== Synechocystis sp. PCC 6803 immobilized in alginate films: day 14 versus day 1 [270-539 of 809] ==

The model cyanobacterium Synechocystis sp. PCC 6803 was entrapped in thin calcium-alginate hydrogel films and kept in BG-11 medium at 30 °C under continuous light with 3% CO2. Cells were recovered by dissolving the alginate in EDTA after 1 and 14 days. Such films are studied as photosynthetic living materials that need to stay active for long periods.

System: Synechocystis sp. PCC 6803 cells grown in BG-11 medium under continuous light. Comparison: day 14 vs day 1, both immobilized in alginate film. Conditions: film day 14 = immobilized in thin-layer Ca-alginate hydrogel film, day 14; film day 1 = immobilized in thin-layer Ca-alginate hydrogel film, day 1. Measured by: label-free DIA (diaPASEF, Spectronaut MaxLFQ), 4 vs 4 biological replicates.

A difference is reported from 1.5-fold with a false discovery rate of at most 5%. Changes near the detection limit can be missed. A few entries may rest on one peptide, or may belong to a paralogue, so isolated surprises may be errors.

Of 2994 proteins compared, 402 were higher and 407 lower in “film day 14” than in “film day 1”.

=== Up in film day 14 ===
symbol,protein name,factor,consistent replicates,q
tatC,Sec-independent protein translocase protein TatC,2.1x,4/4,0.0006
sll1469,Sll1469 protein,2.1x,4/4,0.0002
slr5017,Slr5017 protein,2.1x,4/4,0.0004
slr1613,Slr1613 protein,2.1x,4/4,3e-06
sll1268,Sll1268 protein,2.1x,4/4,8e-05
ycf34,Ycf34 gene product,2.1x,4/4,0.0003
sll0157,Sll0157 protein,2x,4/4,5e-05
sll0488,Sll0488 protein,2x,4/4,8e-05
sll1222,Sll1222 protein,2x,4/4,0.0004
slr0105,Slr0105 protein,2x,4/4,2e-05
ssr1562,Ssr1562 protein,2x,4/4,0.0003
slr2018,Slr2018 protein,2x,4/4,2e-05
phaE,Poly(3-hydroxyalkanoate) polymerase subunit PhaE,2x,4/4,2e-05
slr5116,Slr5116 protein,2x,4/4,0.01
pgl,6-phosphogluconolactonase,2x,4/4,3e-05
slr1113,ABC transporter,2x,4/4,0.0003
slr1236,Slr1236 protein,2x,4/4,8e-05
slr0316,Slr0316 protein,2x,4/4,0.0005
sll0168,Sll0168 protein,2x,4/4,0.02
slr1760,Regulatory components of sensory transduction system,2x,4/4,1e-05
slr1081,Slr1081 protein,2x,4/4,8e-05
sll0309,Sll0309 protein,2x,4/4,3e-05
slr0582,Slr0582 protein,2x,4/4,0.02
rfbC,dTDP-6-deoxy-L-mannose-dehydrogenase,2x,4/4,7e-05
sll1039,Sll1039 protein,2x,4/4,6e-06
slr0976,Slr0976 protein,2x,4/4,0.008
sll1773,"Putative quercetin 2,3-dioxygenase sll1773",2x,4/4,0.008
slr7073,Slr7073 protein,2x,4/4,5e-06
slr0545,Auxin-induced protein,1.9x,4/4,3e-05
slr1610,Slr1610 protein,1.9x,4/4,7e-06
sll1220,Potential NAD-reducing hydrogenase subunit,1.9x,4/4,0.001
sll0335,Uncharacterized protein sll0335,1.9x,4/4,6e-06
slr0204,"1,4-dihydroxy-2-naphthoyl-CoA hydrolase",1.9x,4/4,0.02
pma1,Cation-transporting ATPase pma1,1.9x,4/4,7e-06
sll1643,5-formyltetrahydrofolate cyclo-ligase,1.9x,4/4,0.0005
apcA,Allophycocyanin alpha chain,1.9x,4/4,0.01
pyk1,Pyruvate kinase 1,1.9x,4/4,5e-05
slr1543,DNA-damage-inducible protein,1.9x,4/4,0.002
slr0712,Uncharacterized protein slr0712,1.9x,4/4,0.008
ssl5113,Uncharacterized protein,1.9x,4/4,0.03
slr0686,Slr0686 protein,1.9x,4/4,4e-05
slr0680,Slr0680 protein,1.9x,4/4,0.01
sll8004,Sll8004 protein,1.9x,4/4,7e-06
slr5051,Phosphomannomutase,1.9x,4/4,1e-05
slr6001,histidine kinase,1.9x,4/4,0.0002
ssr1853,Ssr1853 protein,1.9x,4/4,0.005
sll1293,Sll1293 protein,1.9x,4/4,0.0001
slr0596,Creatinine amidohydrolase,1.9x,4/4,2e-05
slr1752,Slr1752 protein,1.9x,4/4,9e-05
sll7086,Uncharacterized protein,1.9x,4/4,0.0002
sll6060,Sll6060 protein,1.9x,4/4,8e-05
slr2123,D-isomer specific 2-hydroxyacid dehydrogenase family,1.9x,4/4,8e-06
hypA,Hydrogenase maturation factor HypA,1.9x,4/4,0.002
ggtB,Osmoprotective compounds-binding protein GgtB,1.9x,4/4,5e-05
slr1167,Uncharacterized oxidoreductase slr1167,1.9x,4/4,0.0002
ssl1255,UPF0175 protein ssl1255,1.9x,4/4,0.0003
slr1073,Slr1073 protein,1.8x,4/4,6e-06
sll0394,Sll0394 protein,1.8x,4/4,0.005
sll0537,Putative ammonium transporter sll0537,1.8x,4/4,0.0002
bfrA,Bacterial ferritin,1.8x,4/4,4e-05
slr5018,Slr5018 protein,1.8x,4/4,0.01
phaA,Acetyl-CoA acetyltransferase,1.8x,4/4,5e-05
corA,Magnesium transport protein CorA,1.8x,4/4,2e-05
ssr1114,Ssr1114 protein,1.8x,4/4,4e-05
slr0897,Endoglucanase,1.8x,4/4,0.0002
sll6017,Sll6017 protein,1.8x,4/4,5e-05
opcA,Putative OxPP cycle protein OpcA,1.8x,4/4,2e-05
slr1127,Slr1127 protein,1.8x,4/4,0.006
ndbB,Demethylphylloquinone reductase NdbB,1.8x,4/4,3e-05
sll1774,Sll1774 protein,1.8x,4/4,5e-06
ssl3615,Ssl3615 protein,1.8x,4/4,0.004
slr1590,Slr1590 protein,1.8x,4/4,1e-05
pyrR,Bifunctional protein PyrR,1.8x,4/4,0.0006
adhA,Aldehyde reductase AdhA,1.8x,4/4,0.0001
sll0888,Sll0888 protein,1.8x,4/4,5e-05
slr8036,Slr8036 protein,1.8x,4/4,0.0006
psaD,Photosystem I reaction center subunit II,1.8x,4/4,0.01
nhaS4,Na(+)/H(+) antiporter NhaS4,1.8x,4/4,0.0004
slr0890,Slr0890 protein,1.8x,4/4,0.0002
slr1037,CheY subfamily,1.8x,4/4,0.0008
sll1491,Uncharacterized WD repeat-containing protein sll1491,1.8x,4/4,0.0001
mrgA,Protein MrgA,1.8x,4/4,0.0002
slr1253,Slr1253 protein,1.8x,4/4,0.02
slr0300,Slr0300 protein,1.8x,4/4,5e-05
sll0163,Uncharacterized WD repeat-containing protein sll0163,1.8x,4/4,1e-05
sll0243,Sll0243 protein,1.8x,4/4,0.0001
sll1496,Mannose-1-phosphate guanyltransferase,1.8x,4/4,1e-05
slr6049,Slr6049 protein,1.8x,4/4,0.0003
slr1614,Slr1614 protein,1.8x,4/4,0.0005
sll1570,Sll1570 protein,1.8x,4/4,8e-05
aroQ,3-dehydroquinate dehydratase,1.8x,4/4,0.008
rfbG,"CDP-glucose-4,6-dehydratase",1.8x,4/4,2e-05
sll8002,Sll8002 protein,1.8x,4/4,1e-05
phaC,Poly(3-hydroxyalkanoate) polymerase subunit PhaC,1.8x,4/4,0.0001
sps,sucrose-phosphate synthase,1.8x,4/4,3e-05
slr0449,DNR protein,1.8x,4/4,0.002
sll1541,"Apocarotenoid-15,15'-oxygenase",1.8x,4/4,3e-05
slr0144,Slr0144 protein,1.8x,4/4,0.001
sll0293,Sll0293 protein,1.8x,4/4,0.004
hoxU,Hydrogenase subunit,1.8x,4/4,0.003
norA,Quinolene resistance protein NorA,1.8x,4/4,0.001
petC,Cytochrome b6/f complex iron-sulfur subunit,1.8x,4/4,0.0004
sll1263,Uncharacterized transporter sll1263,1.8x,4/4,0.0007
gabD,Probable succinate-semialdehyde dehydrogenase [NADP(+)],1.7x,4/4,3e-05
sll1021,Flotillin family inner membrane protein sll1021,1.7x,4/4,2e-05
sll0913,Sll0913 protein,1.7x,4/4,0.0002
slr0572,Slr0572 protein,1.7x,4/4,0.009
queD,"6-carboxy-5,6,7,8-tetrahydropterin synthase",1.7x,4/4,0.007
sll0397,Sll0397 protein,1.7x,4/4,0.004
sll1225,Sll1225 protein,1.7x,4/4,0.0003
sll1186,Sll1186 protein,1.7x,4/4,2e-05
sll0536,Sll0536 protein,1.7x,4/4,0.003
slr0617,Slr0617 protein,1.7x,4/4,6e-05
ureB,Urease subunit beta,1.7x,4/4,0.001
ssr1765,UPF0150 protein ssr1765,1.7x,4/4,0.008
sll8001,Sll8001 protein,1.7x,4/4,7e-05
slr0272,Uncharacterized protein slr0272,1.7x,4/4,0.01
sll0553,Sll0553 protein,1.7x,4/4,4e-05
sll1837,Sll1837 protein,1.7x,4/4,0.0003
slr1773,Slr1773 protein,1.7x,4/4,6e-05
sll0451,UPF0039 protein sll0451,1.7x,4/4,0.0006
slr0634,Slr0634 protein,1.7x,4/4,3e-05
sll1895,Uncharacterized protein sll1895,1.7x,4/4,3e-05
manA,Mannose-6-phosphate isomerase,1.7x,4/4,0.003
slr1128,Uncharacterized protein slr1128,1.7x,4/4,2e-05
slr1789,Slr1789 protein,1.7x,4/4,0.0004
sll0625,Sll0625 protein,1.7x,4/4,0.0005
sll0905,Nucleoside triphosphate pyrophosphatase,1.7x,4/4,0.0008
slr1772,Slr1772 protein,1.7x,4/4,9e-06
slr1753,Slr1753 protein,1.7x,4/4,0.0002
slr5023,Slr5023 protein,1.7x,4/4,0.0001
slr0598,Slr0598 protein,1.7x,4/4,0.003
ssl8003,Uncharacterized protein,1.7x,4/4,0.0008
slr2124,Short-chain alcohol dehydrogenase family,1.7x,4/4,5e-05
sll1119,Uncharacterized protein sll1119,1.7x,4/4,0.001

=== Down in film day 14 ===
symbol,description,factor,consistent replicates,q
sll0448,Sll0448 protein,2.1x,4/4,0.0002
slr0955,Uncharacterized tRNA/rRNA methyltransferase slr0955,2.1x,4/4,5e-06
sir,Sulfite reductase [ferredoxin],2.1x,4/4,3e-06
slr1644,Slr1644 protein,2.1x,4/4,9e-06
slr0537,Uncharacterized sugar kinase slr0537,2.1x,4/4,5e-06
slr0287,Slr0287 protein,2.1x,4/4,5e-05
fabH,Beta-ketoacyl-[acyl-carrier-protein] synthase III,2.1x,4/4,7e-06
slr1840,Uncharacterized protein slr1840,2.1x,4/4,6e-05
slr1135,Slr1135 protein,2.1x,4/4,0.002
chlB,Light-independent protochlorophyllide reductase subunit B,2.1x,4/4,2e-05
slr1163,Slr1163 protein,2.1x,4/4,0.002
sll1967,Uncharacterized RNA methyltransferase sll1967,2.1x,4/4,2e-05
sll1241,Sll1241 protein,2.1x,4/4,2e-05
slr0482,Slr0482 protein,2.1x,4/4,0.0007
pbsA1,Heme oxygenase 1,2.1x,4/4,6e-05
ssr1528,Ssr1528 protein,2.1x,4/4,0.0007
slr1601,Slr1601 protein,2.1x,4/4,0.03
slr1998,Slr1998 protein,2.1x,4/4,9e-06
slr0359,Slr0359 protein,2x,4/4,5e-06
chlI,Magnesium-chelatase subunit ChlI,2x,4/4,2e-06
slr0918,Methionine aminopeptidase A,2x,4/4,3e-05
slr1966,Slr1966 protein,2x,4/4,0.005
ssl0259,UPF0150 protein ssl0259,2x,4/4,0.02
ssr2843,Ssr2843 protein,2x,4/4,0.02
slr7101,Uncharacterized protein,2x,4/4,0.008
cobA,Cob(I)alamin adenosyltransferase,2x,4/4,0.0003
rbcX,RuBisCO chaperone RbcX,2x,4/4,0.0004
sll1586,Sll1586 protein,2x,4/4,0.0001
hemF,Oxygen-dependent coproporphyrinogen-III oxidase,2x,4/4,2e-05
priA,Replication restart protein PriA,2x,4/4,0.0002
nirA,Ferredoxin--nitrite reductase,2x,4/4,0.0001
sll1447,Sll1447 protein,2x,4/4,0.02
sll0181,Sll0181 protein,2x,4/4,0.004
slr0789,Slr0789 protein,2x,4/4,0.04
truB,tRNA pseudouridine synthase B,2x,4/4,0.0003
slr1530,Segregation and condensation protein A,2x,4/4,0.02
chlH,magnesium chelatase,2x,4/4,2e-05
cas2-1,CRISPR-associated endoribonuclease Cas2 1,2x,4/4,0.01
ccmN,Carboxysome assembly protein CcmN,2x,4/4,0.0004
slr0727,Slr0727 protein,1.9x,4/4,0.0001
sll1203,Sll1203 protein,1.9x,4/4,0.01
slr1912,Anti-sigma factor antagonist,1.9x,4/4,0.0007
slr2115,Slr2115 protein,1.9x,4/4,0.0003
isiB,Flavodoxin,1.9x,4/4,0.04
murD,UDP-N-acetylmuramoylalanine--D-glutamate ligase,1.9x,4/4,5e-06
sll0031,Sll0031 protein,1.9x,4/4,0.0006
gltB,Ferredoxin-dependent glutamate synthase 1,1.9x,4/4,4e-05
xerC,Tyrosine recombinase slr0733,1.9x,4/4,0.0002
ccmM,Carboxysome assembly protein CcmM,1.9x,4/4,9e-06
feoB,Fe(2+) transporter FeoB,1.9x,4/4,0.04
hhoB,Putative serine protease HhoB,1.9x,4/4,2e-05
sppA,Protease 4,1.9x,4/4,1e-05
slr0872,Slr0872 protein,1.9x,4/4,3e-05
slr1533,Slr1533 protein,1.9x,4/4,1e-05
sll1340,Sll1340 protein,1.9x,4/4,0.008
sll0808,Transposase,1.9x,4/4,0.04
sll5076,Sll5076 protein,1.9x,4/4,0.0009
slr0345,Slr0345 protein,1.9x,4/4,0.0003
sll0496,Sll0496 protein,1.9x,4/4,0.002
slr1885,bis(5'-nucleosyl)-tetraphosphatase (symmetrical),1.9x,4/4,0.002
slr1305,Regulatory components of sensory transduction system,1.9x,4/4,8e-05
sll1681,Sll1681 protein,1.9x,4/4,0.01
sll2013,Sll2013 protein,1.9x,4/4,0.005
lytB,Amidase enhancer,1.9x,4/4,1e-05
fecB,Iron(III) dicitrate-binding periplasmic protein,1.9x,4/4,7e-05
slr1717,Uncharacterized protein slr1717,1.9x,4/4,5e-06
clpX,ATP-dependent Clp protease ATP-binding subunit ClpX,1.9x,4/4,6e-06
sll0546,Uncharacterized protein sll0546,1.9x,4/4,0.001
sll5030,Sll5030 protein,1.8x,4/4,0.003
kpsM,Polysialic acid transport protein KpsM,1.8x,4/4,0.01
slr1288,Slr1288 protein,1.8x,4/4,0.005
slr1821,Putative zinc metalloprotease slr1821,1.8x,4/4,4e-05
slr2044,ABC transporter,1.8x,4/4,0.02
sll0424,Sll0424 protein,1.8x,4/4,0.0007
ilvG,Acetolactate synthase,1.8x,4/4,4e-05
sll2009,Processing protease,1.8x,4/4,3e-05
ssl1792,Ssl1792 protein,1.8x,4/4,0.02
ccsB,Cytochrome c biogenesis protein CcsB,1.8x,4/4,0.0006
bioD,ATP-dependent dethiobiotin synthetase BioD,1.8x,4/4,3e-05
psbY,Photosystem II reaction center protein Y,1.8x,4/4,0.03
sll0777,Sll0777 protein,1.8x,4/4,0.0008
cobW,CobW protein,1.8x,4/4,1e-05
sll0912,ABC transporter,1.8x,4/4,1e-05
thiO/thiG,Bifunctional protein ThiO/ThiG,1.8x,4/4,4e-05
slr0755,Slr0755 protein,1.8x,4/4,0.0006
slr1512,Slr1512 protein,1.8x,4/4,0.008
hrcA,Heat-inducible transcription repressor HrcA,1.8x,4/4,0.0007
rplM,Large ribosomal subunit protein uL13,1.8x,4/4,0.0009
rpoZ,DNA-directed RNA polymerase subunit omega,1.8x,4/4,3e-05
rplN,Large ribosomal subunit protein uL14,1.8x,4/4,2e-05
slr1196,Slr1196 protein,1.8x,4/4,3e-05
mom72,Mitochondrial outer membrane 72K protein,1.8x,4/4,2e-05
mutS,DNA mismatch repair protein MutS,1.8x,4/4,2e-05
slr0786,Methionine aminopeptidase B,1.8x,4/4,0.004
rppA,Response regulator RppA,1.8x,4/4,0.008
slr1376,Slr1376 protein,1.8x,4/4,0.003
rpsU,Small ribosomal subunit protein bS21,1.8x,4/4,7e-05
tig,Trigger factor,1.8x,4/4,6e-06
sll5026,Sll5026 protein,1.8x,4/4,0.0007
pepP,Xaa-Pro aminopeptidase,1.8x,4/4,3e-05
slr1807,Slr1807 protein,1.8x,4/4,0.0006
sll0384,Sll0384 protein,1.8x,4/4,0.01
ycf3,Photosystem I assembly protein Ycf3,1.8x,4/4,5e-05
cofG,"7,8-didemethyl-8-hydroxy-5-deazariboflavin synthase",1.8x,3/3,0.009
sll1369,Sll1369 protein,1.8x,4/4,0.0001
purF,Amidophosphoribosyltransferase,1.8x,4/4,5e-05
slr0639,Uncharacterized MscS family protein slr0639,1.8x,4/4,0.03
purS,Phosphoribosylformylglycinamidine synthase subunit PurS,1.8x,4/4,0.01
acnB,Aconitate hydratase B,1.8x,4/4,5e-05
gltD,NADH-glutamate synthase small subunit,1.7x,4/4,0.0002
glmM,Phosphoglucosamine mutase,1.7x,4/4,0.005
degT,Pleiotropic regulatory protein,1.7x,4/4,6e-06
rfbP,Galactosyl-1-phosphate transferase,1.7x,4/4,0.009
slr0304,Slr0304 protein,1.7x,4/4,0.004
nadA,Quinolinate synthase,1.7x,4/4,0.0002
entC,isochorismate synthase,1.7x,4/4,0.01
rpoB,DNA-directed RNA polymerase subunit beta,1.7x,4/4,1e-05
sll1835,Sll1835 protein,1.7x,4/4,0.0008
queE,7-carboxy-7-deazaguanine synthase,1.7x,4/4,0.001
moaA,"GTP 3',8-cyclase",1.7x,4/4,0.0004
sll1276,ABC transporter,1.7x,4/4,5e-05
slr0476,Slr0476 protein,1.7x,4/4,0.0004
hemW,Heme chaperone HemW,1.7x,4/4,0.001
bioU,(S)-8-amino-7-oxononanoate synthase BioU,1.7x,4/4,0.0002
murJ,Probable lipid II flippase MurJ,1.7x,4/4,0.0007
slr0797,Cation-transporting ATPase E1-E2 ATPase,1.7x,4/4,0.01
slr0609,47 kD protein,1.7x,4/4,0.0001
ssr1375,Ssr1375 protein,1.7x,4/4,0.02
rpsI,Small ribosomal subunit protein uS9,1.7x,4/4,0.0002
sll0209,Long-chain acyl-[acyl-carrier-protein] reductase,1.7x,4/4,0.0002
sll0376,Sll0376 protein,1.7x,4/4,0.0008
ffh,Signal recognition particle protein,1.7x,4/4,1e-05
slr6058,Slr6058 protein,1.7x,4/4,0.004
rplW,Large ribosomal subunit protein uL23,1.7x,4/4,0.002
slr6095,site-specific DNA-methyltransferase (adenine-specific),1.7x,4/4,9e-05